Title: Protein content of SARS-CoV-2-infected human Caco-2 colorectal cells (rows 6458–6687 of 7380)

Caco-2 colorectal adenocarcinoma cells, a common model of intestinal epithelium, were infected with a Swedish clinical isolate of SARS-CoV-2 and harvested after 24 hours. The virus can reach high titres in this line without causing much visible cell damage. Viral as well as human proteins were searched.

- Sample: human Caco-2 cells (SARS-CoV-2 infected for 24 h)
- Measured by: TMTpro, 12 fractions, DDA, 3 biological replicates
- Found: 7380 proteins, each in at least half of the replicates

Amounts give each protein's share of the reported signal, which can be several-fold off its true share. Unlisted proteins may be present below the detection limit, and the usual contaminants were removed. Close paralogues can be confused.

- HERC1, Probable E3 ubiquitin-protein ligase HERC1 [Q15751]: 2.1 ppm
- SPICE1, Spindle and centriole-associated protein 1 [Q8N0Z3]: 2.1 ppm
- WDR20, WD repeat-containing protein 20 [Q8TBZ3]: 2.1 ppm
- NUS1, Dehydrodolichyl diphosphate synthase complex subunit NUS1 [Q96E22]: 2.1 ppm
- COMMD3, COMM domain-containing protein 3 [Q9UBI1]: 2.1 ppm
- SCNM1, Sodium channel modifier 1 [Q9BWG6]: 2.1 ppm
- INO80B, INO80 complex subunit B [Q9C086]: 2.1 ppm
- DTX2, Probable E3 ubiquitin-protein ligase DTX2 [Q86UW9]: 2.1 ppm
- ZNF462, Zinc finger protein 462 [Q96JM2]: 2.1 ppm
- PGM2L1, Glucose 1,6-bisphosphate synthase [Q6PCE3]: 2.1 ppm
- FNIP1, Folliculin-interacting protein 1 [Q8TF40]: 2.1 ppm
- RASSF7, Ras association domain-containing protein 7 [Q02833]: 2.1 ppm
- OGDHL, 2-oxoglutarate dehydrogenase-like, mitochondrial [Q9ULD0]: 2.1 ppm
- NCOA2, Nuclear receptor coactivator 2 [Q15596]: 2.1 ppm
- SEC14L1, SEC14-like protein 1 [Q92503]: 2.1 ppm
- IFT70B, Intraflagellar transport protein 70B [Q8N4P2]: 2.1 ppm
- RBM23, Probable RNA-binding protein 23 [Q86U06]: 2 ppm
- ZNF761, Zinc finger protein 761 [Q86XN6]: 2 ppm
- R3HCC1, R3H and coiled-coil domain-containing protein 1 [Q9Y3T6]: 2 ppm
- ANKRD52, Serine/threonine-protein phosphatase 6 regulatory ankyrin repeat subunit C [Q8NB46]: 2 ppm
- CNST, Consortin [Q6PJW8]: 2 ppm
- KLHL42, Kelch-like protein 42 [Q9P2K6]: 2 ppm
- ASF1B, Histone chaperone ASF1B [Q9NVP2]: 2 ppm
- CCDC85C, Coiled-coil domain-containing protein 85C [A6NKD9]: 2 ppm
- TYK2, Non-receptor tyrosine-protein kinase TYK2 [P29597]: 2 ppm
- SLC2A2, Solute carrier family 2, facilitated glucose transporter member 2 [P11168]: 2 ppm
- PCYT1B, Choline-phosphate cytidylyltransferase B [Q9Y5K3]: 2 ppm
- RTKN2, Rhotekin-2 [Q8IZC4]: 2 ppm
- ERCC5, DNA excision repair protein ERCC-5 [P28715]: 2 ppm
- CPM, Carboxypeptidase M [P14384]: 2 ppm
- AEBP2, Zinc finger protein AEBP2 [Q6ZN18]: 2 ppm
- TBC1D2, TBC1 domain family member 2A [Q9BYX2]: 2 ppm
- ERCC6, DNA excision repair protein ERCC-6 [Q03468]: 2 ppm
- CASZ1, Zinc finger protein castor homolog 1 [Q86V15]: 2 ppm
- PGAM4, Probable phosphoglycerate mutase 4 [Q8N0Y7]: 2 ppm
- MYH7B, Myosin-7B [A7E2Y1]: 2 ppm
- ZNF143, Zinc finger protein 143 [P52747]: 2 ppm
- DCBLD2, Discoidin, CUB and LCCL domain-containing protein 2 [Q96PD2]: 2 ppm
- FASTKD1, FAST kinase domain-containing protein 1, mitochondrial [Q53R41]: 2 ppm
- HMGXB4, HMG domain-containing protein 4 [Q9UGU5]: 2 ppm
- UBIAD1, UbiA prenyltransferase domain-containing protein 1 [Q9Y5Z9]: 2 ppm
- FRS2, Fibroblast growth factor receptor substrate 2 [Q8WU20]: 2 ppm
- LPIN1, Phosphatidate phosphatase LPIN1 [Q14693]: 2 ppm
- B3GALT5, Beta-1,3-galactosyltransferase 5 [Q9Y2C3]: 2 ppm
- FBXO21, F-box only protein 21 [O94952]: 2 ppm
- ECHDC3, Enoyl-CoA hydratase domain-containing protein 3, mitochondrial [Q96DC8]: 2 ppm
- RAB11FIP4, Rab11 family-interacting protein 4 [Q86YS3]: 2 ppm
- MRPL23, Large ribosomal subunit protein uL23m [Q16540]: 2 ppm
- LRIG3, Leucine-rich repeats and immunoglobulin-like domains protein 3 [Q6UXM1]: 2 ppm
- PMEPA1, Protein TMEPAI [Q969W9]: 2 ppm
- FUT4, Alpha-(1,3)-fucosyltransferase 4 [P22083]: 2 ppm
- EYA3, Protein phosphatase EYA3 [Q99504]: 2 ppm
- ZG16B, Pancreatic adenocarcinoma up-regulated factor [Q96DA0]: 2 ppm
- FAM241B, Protein FAM241B [Q96D05]: 2 ppm
- FIG4, Polyphosphoinositide phosphatase [Q92562]: 2 ppm
- PTRH1, Peptidyl-tRNA hydrolase [Q86Y79]: 2 ppm
- SERPINA5, Plasma serine protease inhibitor [P05154]: 2 ppm
- ZFP36L1, mRNA decay activator protein ZFP36L1 [Q07352]: 1.9 ppm
- MARCHF7, E3 ubiquitin-protein ligase MARCHF7 [Q9H992]: 1.9 ppm
- JADE1, Protein Jade-1 [Q6IE81]: 1.9 ppm
- GATAD1, GATA zinc finger domain-containing protein 1 [Q8WUU5]: 1.9 ppm
- EPN3, Epsin-3 [Q9H201]: 1.9 ppm
- APOL1, Apolipoprotein L1 [O14791]: 1.9 ppm
- C5orf24, UPF0461 protein C5orf24 [Q7Z6I8]: 1.9 ppm
- TFPI, Tissue factor pathway inhibitor [P10646]: 1.9 ppm
- ASB9, Ankyrin repeat and SOCS box protein 9 [Q96DX5]: 1.9 ppm
- SOD3, Extracellular superoxide dismutase [Cu-Zn] [P08294]: 1.9 ppm
- SCAI, Protein SCAI [Q8N9R8]: 1.9 ppm
- PRXL2C, Peroxiredoxin-like 2C [Q7RTV5]: 1.9 ppm
- INA, Alpha-internexin [Q16352]: 1.9 ppm
- NCBP2AS2, Protein NCBP2AS2 [Q69YL0]: 1.9 ppm
- CIAO3, Cytosolic iron-sulfur assembly component 3 [Q9H6Q4]: 1.9 ppm
- CLN5, Bis(monoacylglycero)phosphate synthase CLN5 [O75503]: 1.9 ppm
- PHF12, PHD finger protein 12 [Q96QT6]: 1.9 ppm
- ATRIP, ATR-interacting protein [Q8WXE1]: 1.9 ppm
- ACAD10, Acyl-CoA dehydrogenase family member 10 [Q6JQN1]: 1.9 ppm
- SASH1, SAM and SH3 domain-containing protein 1 [O94885]: 1.9 ppm
- CRACD, Capping protein-inhibiting regulator of actin dynamics [Q6ZU35]: 1.9 ppm
- SRSF8, Serine/arginine-rich splicing factor 8 [Q9BRL6]: 1.9 ppm
- C2orf69, Mitochondrial protein C2orf69 [Q8N8R5]: 1.9 ppm
- CRADD, Death domain-containing protein CRADD [P78560]: 1.9 ppm
- NECTIN1, Nectin-1 [Q15223]: 1.9 ppm
- TGFB1I1, Transforming growth factor beta-1-induced transcript 1 protein [O43294]: 1.9 ppm
- JUN, Transcription factor Jun [P05412]: 1.9 ppm
- AGT, Angiotensinogen [P01019]: 1.9 ppm
- PPP2R3A, Serine/threonine-protein phosphatase 2A regulatory subunit B'' subunit alpha [Q06190]: 1.9 ppm
- SMURF2, E3 ubiquitin-protein ligase SMURF2 [Q9HAU4]: 1.9 ppm
- VSIG10, V-set and immunoglobulin domain-containing protein 10 [Q8N0Z9]: 1.9 ppm
- CLK3, Dual specificity protein kinase CLK3 [P49761]: 1.8 ppm
- GIT2, ARF GTPase-activating protein GIT2 [Q14161]: 1.8 ppm
- RAPGEF2, Rap guanine nucleotide exchange factor 2 [Q9Y4G8]: 1.8 ppm
- BCLAF3, BCLAF1 and THRAP3 family member 3 [A2AJT9]: 1.8 ppm
- RCHY1, RING finger and CHY zinc finger domain-containing protein 1 [Q96PM5]: 1.8 ppm
- ING3, Inhibitor of growth protein 3 [Q9NXR8]: 1.8 ppm
- BOD1, Biorientation of chromosomes in cell division protein 1 [Q96IK1]: 1.8 ppm
- FZD6, Frizzled-6 [O60353]: 1.8 ppm
- ABCC10, ATP-binding cassette sub-family C member 10 [Q5T3U5]: 1.8 ppm
- KNL1, Outer kinetochore KNL1 complex subunit KNL1 [Q8NG31]: 1.8 ppm
- HLA-E, HLA class I histocompatibility antigen, alpha chain E [P13747]: 1.8 ppm
- DAB2IP, Disabled homolog 2-interacting protein [Q5VWQ8]: 1.8 ppm
- MBOAT2, Membrane-bound glycerophospholipid O-acyltransferase 2 [Q6ZWT7]: 1.8 ppm
- ZNF195, Zinc finger protein 195 [O14628]: 1.8 ppm
- ANGEL2, Protein angel homolog 2 [Q5VTE6]: 1.8 ppm
- FOSL2, Fos-related antigen 2 [P15408]: 1.8 ppm
- PDSS1, All trans-polyprenyl-diphosphate synthase PDSS1 [Q5T2R2]: 1.8 ppm
- METTL8, tRNA N(3)-cytidine methyltransferase METTL8, mitochondrial [Q9H825]: 1.8 ppm
- TUBA8, Tubulin alpha-8 chain [Q9NY65]: 1.8 ppm
- MTRF1, Peptide chain release factor 1, mitochondrial [O75570]: 1.8 ppm
- BTN3A3, Butyrophilin subfamily 3 member A3 [O00478]: 1.8 ppm
- ITPRIPL2, Inositol 1,4,5-trisphosphate receptor-interacting protein-like 2 [Q3MIP1]: 1.8 ppm
- SLC29A2, Equilibrative nucleoside transporter 2 [Q14542]: 1.8 ppm
- FAM120C, Constitutive coactivator of PPAR-gamma-like protein 2 [Q9NX05]: 1.8 ppm
- PEX10, Peroxisome biogenesis factor 10 [O60683]: 1.8 ppm
- STARD3NL, STARD3 N-terminal-like protein [O95772]: 1.8 ppm
- ACHE, Acetylcholinesterase [P22303]: 1.8 ppm
- RNF168, E3 ubiquitin-protein ligase RNF168 [Q8IYW5]: 1.8 ppm
- SEMA5A, Semaphorin-5A [Q13591]: 1.8 ppm
- RBM38, RNA-binding protein 38 [Q9H0Z9]: 1.8 ppm
- GABPB1, GA-binding protein subunit beta-1 [Q06547]: 1.8 ppm
- NEXN, Nexilin [Q0ZGT2]: 1.8 ppm
- MRFAP1, MORF4 family-associated protein 1 [Q9Y605]: 1.8 ppm
- ENTPD7, Ectonucleoside triphosphate diphosphohydrolase 7 [Q9NQZ7]: 1.8 ppm
- APOBEC3F, DNA dC->dU-editing enzyme APOBEC-3F [Q8IUX4]: 1.8 ppm
- BCOR, BCL-6 corepressor [Q6W2J9]: 1.8 ppm
- MLLT6, Protein AF-17 [P55198]: 1.8 ppm
- PLPP6, Polyisoprenoid diphosphate/phosphate phosphohydrolase PLPP6 [Q8IY26]: 1.8 ppm
- TMEM102, Transmembrane protein 102 [Q8N9M5]: 1.8 ppm
- TFE3, Transcription factor E3 [P19532]: 1.8 ppm
- ZRSR2, U2 small nuclear ribonucleoprotein auxiliary factor 35 kDa subunit-related protein 2 [Q15696]: 1.8 ppm
- BICRA, BRD4-interacting chromatin-remodeling complex-associated protein [Q9NZM4]: 1.8 ppm
- NCOA4, Nuclear receptor coactivator 4 [Q13772]: 1.8 ppm
- ASF1A, Histone chaperone ASF1A [Q9Y294]: 1.8 ppm
- PNKD, Probable thioesterase PNKD [Q8N490]: 1.8 ppm
- PTCD2, Pentatricopeptide repeat-containing protein 2, mitochondrial [Q8WV60]: 1.7 ppm
- SNRNP35, U11/U12 small nuclear ribonucleoprotein 35 kDa protein [Q16560]: 1.7 ppm
- PPP1R16A, Protein phosphatase 1 regulatory subunit 16A [Q96I34]: 1.7 ppm
- SELENON, Selenoprotein N [Q9NZV5]: 1.7 ppm
- PRKACG, cAMP-dependent protein kinase catalytic subunit gamma [P22612]: 1.7 ppm
- KRIT1, Krev interaction trapped protein 1 [O00522]: 1.7 ppm
- THTPA, Thiamine-triphosphatase [Q9BU02]: 1.7 ppm
- SERPING1, Plasma protease C1 inhibitor [P05155]: 1.7 ppm
- TENT2, Poly(A) RNA polymerase GLD2 [Q6PIY7]: 1.7 ppm
- ZNF445, Zinc finger protein 445 [P59923]: 1.7 ppm
- SPTB, Spectrin beta chain, erythrocytic [P11277]: 1.7 ppm
- PLXND1, Plexin-D1 [Q9Y4D7]: 1.7 ppm
- PARD3B, Partitioning defective 3 homolog B [Q8TEW8]: 1.7 ppm
- POLR3D, DNA-directed RNA polymerase III subunit RPC4 [P05423]: 1.7 ppm
- CHKB, Choline/ethanolamine kinase [Q9Y259]: 1.7 ppm
- CCDC61, Centrosomal protein CCDC61 [Q9Y6R9]: 1.7 ppm
- DVL3, Segment polarity protein dishevelled homolog DVL-3 [Q92997]: 1.7 ppm
- BRCA1, Breast cancer type 1 susceptibility protein [P38398]: 1.7 ppm
- XRCC3, DNA repair protein XRCC3 [O43542]: 1.7 ppm
- RUNDC1, RUN domain-containing protein 1 [Q96C34]: 1.7 ppm
- GPR180, Integral membrane protein GPR180 [Q86V85]: 1.7 ppm
- DENND2B, DENN domain-containing protein 2B [P78524]: 1.7 ppm
- AKAP10, A-kinase anchor protein 10, mitochondrial [O43572]: 1.7 ppm
- CBX6, Chromobox protein homolog 6 [O95503]: 1.7 ppm
- ARHGEF17, Rho guanine nucleotide exchange factor 17 [Q96PE2]: 1.7 ppm
- ASGR2, Asialoglycoprotein receptor 2 [P07307]: 1.7 ppm
- FBXL19, F-box/LRR-repeat protein 19 [Q6PCT2]: 1.7 ppm
- SGO2, Shugoshin 2 [Q562F6]: 1.7 ppm
- CTH, Cystathionine gamma-lyase [P32929]: 1.7 ppm
- CDKN2B, Cyclin-dependent kinase 4 inhibitor B [P42772]: 1.7 ppm
- ABCD4, Lysosomal cobalamin transporter ABCD4 [O14678]: 1.7 ppm
- GDPD3, Lysophospholipase D GDPD3 [Q7L5L3]: 1.7 ppm
- METTL26, Methyltransferase-like 26 [Q96S19]: 1.7 ppm
- ZFPM1, Zinc finger protein ZFPM1 [Q8IX07]: 1.7 ppm
- PLEKHJ1, Pleckstrin homology domain-containing family J member 1 [Q9NW61]: 1.7 ppm
- GCNT2, N-acetyllactosaminide beta-1,6-N-acetylglucosaminyl-transferase [Q8N0V5]: 1.7 ppm
- RAB40C, Ras-related protein Rab-40C [Q96S21]: 1.7 ppm
- PPP1R37, Protein phosphatase 1 regulatory subunit 37 [O75864]: 1.7 ppm
- LSM5, U6 snRNA-associated Sm-like protein LSm5 [Q9Y4Y9]: 1.7 ppm
- NOS1AP, Carboxyl-terminal PDZ ligand of neuronal nitric oxide synthase protein [O75052]: 1.7 ppm
- FAM3A, Protein FAM3A [P98173]: 1.7 ppm
- COX11, Cytochrome c oxidase assembly protein COX11, mitochondrial [Q9Y6N1]: 1.7 ppm
- APC, Adenomatous polyposis coli protein [P25054]: 1.7 ppm
- SGMS1, Phosphatidylcholine:ceramide cholinephosphotransferase 1 [Q86VZ5]: 1.7 ppm
- IRAK1, Interleukin-1 receptor-associated kinase 1 [P51617]: 1.7 ppm
- SLC6A9, Sodium- and chloride-dependent glycine transporter 1 [P48067]: 1.6 ppm
- NBR1, Next to BRCA1 gene 1 protein [Q14596]: 1.6 ppm
- BLTP3B, Bridge-like lipid transfer protein family member 3B [A0JNW5]: 1.6 ppm
- SREBF1, Sterol regulatory element-binding protein 1 [P36956]: 1.6 ppm
- PAGE4, P antigen family member 4 [O60829]: 1.6 ppm
- SERPINE2, Glia-derived nexin [P07093]: 1.6 ppm
- SAMD1, Sterile alpha motif domain-containing protein 1 [Q6SPF0]: 1.6 ppm
- WDR13, WD repeat-containing protein 13 [Q9H1Z4]: 1.6 ppm
- ALOX5, Polyunsaturated fatty acid 5-lipoxygenase [P09917]: 1.6 ppm
- PLAAT3, Phospholipase A and acyltransferase 3 [P53816]: 1.6 ppm
- GLIPR2, Golgi-associated plant pathogenesis-related protein 1 [Q9H4G4]: 1.6 ppm
- P4HTM, Transmembrane prolyl 4-hydroxylase [Q9NXG6]: 1.6 ppm
- FRMD8, FERM domain-containing protein 8 [Q9BZ67]: 1.6 ppm
- FASTK, Fas-activated serine/threonine kinase [Q14296]: 1.6 ppm
- PCDH1, Protocadherin-1 [Q08174]: 1.6 ppm
- BIN3, Bridging integrator 3 [Q9NQY0]: 1.6 ppm
- PJA2, E3 ubiquitin-protein ligase Praja-2 [O43164]: 1.6 ppm
- ALKBH8, tRNA (carboxymethyluridine(34)-5-O)-methyltransferase ALKBH8 [Q96BT7]: 1.6 ppm
- TATDN3, Deoxyribonuclease TATDN3 [Q17R31]: 1.6 ppm
- AGO3, Protein argonaute-3 [Q9H9G7]: 1.6 ppm
- RNF126, E3 ubiquitin-protein ligase RNF126 [Q9BV68]: 1.6 ppm
- IDS, Iduronate 2-sulfatase [P22304]: 1.6 ppm
- BLOC1S4, Biogenesis of lysosome-related organelles complex 1 subunit 4 [Q9NUP1]: 1.6 ppm
- MED19, Mediator of RNA polymerase II transcription subunit 19 [A0JLT2]: 1.6 ppm
- MVB12A, Multivesicular body subunit 12A [Q96EY5]: 1.6 ppm
- SOX6, Transcription factor SOX-6 [P35712]: 1.6 ppm
- CASP10, Caspase-10 [Q92851]: 1.6 ppm
- L3MBTL3, Lethal(3)malignant brain tumor-like protein 3 [Q96JM7]: 1.6 ppm
- PANK2, Pantothenate kinase 2, mitochondrial [Q9BZ23]: 1.6 ppm
- MCFD2, Multiple coagulation factor deficiency protein 2 [Q8NI22]: 1.6 ppm
- VPS13D, Intermembrane lipid transfer protein VPS13D [Q5THJ4]: 1.6 ppm
- RAP2C, Ras-related protein Rap-2c [Q9Y3L5]: 1.6 ppm
- CYTH3, Cytohesin-3 [O43739]: 1.6 ppm
- APBB2, Amyloid beta precursor protein binding family B member 2 [Q92870]: 1.6 ppm
- GGNBP2, Gametogenetin-binding protein 2 [Q9H3C7]: 1.6 ppm
- TOR2A, Torsin-2A [Q5JU69]: 1.6 ppm
- UBE2L6, Ubiquitin/ISG15-conjugating enzyme E2 L6 [O14933]: 1.6 ppm
- DPY19L4, Probable C-mannosyltransferase DPY19L4 [Q7Z388]: 1.6 ppm
- BCORL1, BCL-6 corepressor-like protein 1 [Q5H9F3]: 1.6 ppm
- CBX2, Chromobox protein homolog 2 [Q14781]: 1.6 ppm
- BRF1, Transcription factor IIIB 90 kDa subunit [Q92994]: 1.6 ppm
- TAPBPL, Tapasin-related protein [Q9BX59]: 1.6 ppm
- PAGR1, PAXIP1-associated glutamate-rich protein 1 [Q9BTK6]: 1.6 ppm
- FOXJ3, Forkhead box protein J3 [Q9UPW0]: 1.6 ppm
- KDM2B, Lysine-specific demethylase 2B [Q8NHM5]: 1.6 ppm
- PCDHGC3, Protocadherin gamma-C3 [Q9UN70]: 1.6 ppm
- TARBP1, tRNA (guanosine(18)-2'-O)-methyltransferase TARBP1 [Q13395]: 1.6 ppm
- EAPP, E2F-associated phosphoprotein [Q56P03]: 1.5 ppm
- RAB6B, Ras-related protein Rab-6B [Q9NRW1]: 1.5 ppm
- TCF7, Transcription factor 7 [P36402]: 1.5 ppm
- B3GNT3, N-acetyllactosaminide beta-1,3-N-acetylglucosaminyltransferase 3 [Q9Y2A9]: 1.5 ppm
- MIEF2, Mitochondrial dynamics protein MID49 [Q96C03]: 1.5 ppm